# Plasmodium berghei CCR4-NOT transcription complex subunit 1, putative (PBANKA_0943100)

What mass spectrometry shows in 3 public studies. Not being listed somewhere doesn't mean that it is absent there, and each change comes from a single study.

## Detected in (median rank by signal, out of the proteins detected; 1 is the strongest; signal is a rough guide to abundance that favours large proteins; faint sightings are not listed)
schizonts — no. 670 of 1800 (1 study)
zygotes — no. 740 of 1200 (1 study)

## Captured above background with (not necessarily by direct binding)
anti-RFP pull-downs from Plasmodium berghei ANKA gametocytes; mCherry-PP1c pull-down vs wild-type control pull-down: quantified only in gametocyte PP1c (n=5)